Title: CID7 (Polyadenylate-binding protein-interacting protein 7), Arabidopsis thaliana

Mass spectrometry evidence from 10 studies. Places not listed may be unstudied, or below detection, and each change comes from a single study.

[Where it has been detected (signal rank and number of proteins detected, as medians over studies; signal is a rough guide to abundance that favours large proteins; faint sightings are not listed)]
- seedling — no. 2700 of 6300 (3 studies, 440 to 3500)
- seed — no. 3400 of 7800 (1 study)

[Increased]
- pNHP1 line vs wild type — leaves of 28-day-old Arabidopsis thaliana plants — 2.1× (n=3)

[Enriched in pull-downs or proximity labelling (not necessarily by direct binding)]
- CASP1-TurboID vs cytosolic TurboID — streptavidin pull-downs from roots of Arabidopsis thaliana seedlings fed biotin — 24× (n=3)
- CASP1-TurboID vs plasma membrane TurboID (SYP122) — streptavidin pull-downs from roots of Arabidopsis thaliana seedlings fed biotin — 16× (n=3)
- GBPL3-TurboID-3HA pull-down vs wild-type control pull-down — streptavidin pull-downs from biotin-treated 7-day-old Arabidopsis thaliana seedlings — quantified only in GBPL3 bait (n=2)
- GFP-AGO1 pull-down vs Col-0 (no GFP) control pull-down, both after 1 h at 37°C — anti-GFP pull-downs from Arabidopsis thaliana seedlings — 12× (n=4)
- PNET1-TurboID pull-down vs wild type — streptavidin pull-downs of biotinylated proteins from 4-day-old Arabidopsis thaliana seedlings — quantified only in PNET1-TurboID (n=2)

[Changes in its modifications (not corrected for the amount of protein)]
- S66 phosphorylation (O64843): phosphate vs phosphate-starved — Arabidopsis thaliana suspension cell cultures — 2× higher (n=4)
- S69 phosphorylation (O64843): phosphate vs phosphate-starved — Arabidopsis thaliana suspension cell cultures — 2× higher (n=4)
- S72 phosphorylation (O64843): phosphate vs phosphite — Arabidopsis thaliana suspension cell cultures — 13× higher (n=3)
- T64 phosphorylation (O64843): phosphate vs phosphate-starved — Arabidopsis thaliana suspension cell cultures — 5.7× higher (n=4)